== Danio rerio u2af2a, Splicing factor U2AF subunit ==

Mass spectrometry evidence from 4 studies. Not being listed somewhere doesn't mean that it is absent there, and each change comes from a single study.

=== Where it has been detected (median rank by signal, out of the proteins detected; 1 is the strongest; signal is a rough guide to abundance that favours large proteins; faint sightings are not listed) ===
- endothelial cells — #390 of 2000 (1 study)
- liver — #1500 of 5200 (1 study)
- PAC2 cells — #2300 of 6400 (1 study)
- larval trunk — #3600 of 5700 (1 study)